# CAT2 Catalase-2 in Arabidopsis thaliana

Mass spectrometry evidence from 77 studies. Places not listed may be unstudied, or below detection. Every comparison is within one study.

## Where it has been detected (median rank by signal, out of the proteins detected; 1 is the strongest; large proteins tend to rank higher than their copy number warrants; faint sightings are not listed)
• seedling (Arabidopsis thaliana with Actinacidiphila cocklensis)  rank 30 of 2400 (1 study)
• seedling (Arabidopsis thaliana with Actinacidiphila bryophytorum)  rank 31 of 2400 (1 study)
• seedling  rank 62 of 3800 (20 studies, middle half 40 to 170)
• whole plant  rank 120 of 4600 (5 studies, 50 to 330)
• shoot  rank 150 of 4400 (5 studies, 44 to 320)
• leaf  rank 110 of 2100 (17 studies, middle half 94 to 160)
• rosette  rank 160 of 2500 (5 studies, 38 to 240)
• root  rank 330 of 5700 (6 studies, 97 to 520)
• seed  rank 190 of 1400 (3 studies, 69 to 210)
• leaf epidermis  rank 420 of 3700 (1 study)
• leaf epidermis (Arabidopsis thaliana with Fusarium graminearum)  rank 430 of 3600 (1 study)
• cell suspension culture  rank 620 of 4800 (1 study)
• dry seed  rank 620 of 2800 (1 study)
• cultured cells  rank 1100 of 5100 (2 studies, 490 to 1700)
• mature pollen  rank 950 of 3700 (1 study)

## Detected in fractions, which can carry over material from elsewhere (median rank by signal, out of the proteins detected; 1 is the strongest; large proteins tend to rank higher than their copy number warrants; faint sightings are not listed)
• leaf, ammonium sulfate fraction  rank 18 of 1300 (1 study)
• hypocotyl, cytosol  rank 53 of 2900 (1 study)
• leaf, membranes  rank 79 of 2600 (1 study)
• leaf, apoplastic fluid  rank 63 of 1300 (1 study)
• cotyledon, soluble fraction  rank 120 of 1800 (1 study)
• leaf nuclei, nuclear extract  rank 130 of 1600 (1 study)
• seed, polysomes  rank 250 of 5300 (1 study)
• hypocotyl, membranes  rank 110 of 910 (1 study)
• leaf, cell wall  rank 210 of 2300 (1 study)
• leaf apoplast, apoplastic fluid  rank 190 of 1800 (1 study)
• seed, monosomes  rank 380 of 6300 (1 study)
• shoot, thylakoids  rank 310 of 2600 (1 study)
• leaf apoplast, apoplastic fluid (Arabidopsis thaliana with Albugo laibachii)  rank 290 of 2000 (1 study)
• leaf apoplast, apoplastic fluid (Arabidopsis thaliana with Albugo candida)  rank 350 of 2000 (1 study)
• leaf, thylakoid membranes  rank 270 of 1100 (2 studies, 230 to 310)
• cell suspension culture, soluble fraction  rank 690 of 6000 (1 study)
• root, plasma membrane  rank 780 of 4800 (1 study)

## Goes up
• 26 h vs 6 h after imbibition — seeds of Arabidopsis thaliana Col-0 — 1.6-fold (n=3)
• imbibed (48 h) vs after-ripened seeds, monosomal fraction — seeds of Arabidopsis thaliana accession Col-0 — 5-fold (n=3)
• imbibed (48 h) vs after-ripened seeds, monosomal fraction — seeds of Arabidopsis thaliana accession Cvi-0 — 5.7-fold (n=3)
• light-grown vs dark-grown — Arabidopsis thaliana cell suspension cultures — 3.5-fold (n=4)
• carbon starvation vs control with carbon — Arabidopsis thaliana Col-0 plants — 1.7-fold (n=4)
• carbon starvation vs control with carbon, in atg5 knockout — Arabidopsis thaliana plants — 1.7-fold (n=4)
• carbon starvation vs control with carbon, in atg7 knockout — Arabidopsis thaliana plants — 1.7-fold (n=4)
• carbon starvation vs control with carbon, in atg8 nine-gene mutant — Arabidopsis thaliana plants — 1.9-fold (n=4)

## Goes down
• iron deficiency vs control — rosette leaves of hydroponically grown Arabidopsis thaliana Col-0 plants — 2-fold (n=4)
• simultaneous copper and iron deficiency vs control — rosette leaves of hydroponically grown Arabidopsis thaliana Col-0 plants — 2.4-fold (n=4)
• Cvi-0 vs Col-0, imbibed seeds, polysomal fraction — seeds of Arabidopsis thaliana accession Cvi-0 vs seeds of Arabidopsis thaliana accession Col-0 — 2.4-fold (n=3)
• gun1-101 clpc1 double mutant (20 days) vs wild type (11 days) — seedlings of Arabidopsis thaliana Col-0 — 1.6-fold (n=3)
• lincomycin vs untreated, in Col-0 — 6-day-old Arabidopsis thaliana Col-0 seedlings — 2.2-fold (n=3)
• lincomycin vs untreated, in gun1-102 mutant — 6-day-old Arabidopsis thaliana gun1-102 mutant seedlings — 2.1-fold (n=3)
• nitrogen starvation vs control with nitrogen — Arabidopsis thaliana Col-0 plants — 1.6-fold (n=4)

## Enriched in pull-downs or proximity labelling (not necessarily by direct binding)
• K48-linked tetraubiquitin pull-down vs monoubiquitin — pull-downs from leaves of four-week-old Arabidopsis thaliana plants 24 h after inoculation with Pseudomonas syringae pv. maculicola ES4326 — 4.3-fold (n=3)
• M1-linked tetraubiquitin pull-down vs monoubiquitin — pull-downs from leaves of four-week-old Arabidopsis thaliana plants 24 h after inoculation with Pseudomonas syringae pv. maculicola ES4326 — 6.4-fold (n=3)
• K48-linked tetraubiquitin pull-down vs monoubiquitin — pull-downs from leaves of four-week-old Arabidopsis thaliana plants 24 h after spraying with 0.5 mM salicylic acid — 8.3-fold (n=3)
• M1-linked tetraubiquitin pull-down vs monoubiquitin — pull-downs from leaves of four-week-old Arabidopsis thaliana plants 24 h after spraying with 0.5 mM salicylic acid — 12-fold (n=3)
• GBPL3-TurboID-3HA pull-down vs wild-type control pull-down — streptavidin pull-downs from biotin-treated 7-day-old Arabidopsis thaliana seedlings — 2.2-fold (n=2)
• RGA-TurboID pull-down vs GFP-TurboID control — streptavidin pull-downs from Arabidopsis thaliana seedlings expressing RGA-TurboID vs streptavidin pull-downs from Arabidopsis thaliana seedlings expressing GFP-TurboID — 2.3-fold (n=3)
• AtMC3-GFP pull-down vs wild-type (no GFP) pull-down, both well-watered — anti-GFP pull-downs from 3-week-old Arabidopsis thaliana plants — 3.1-fold (n=4)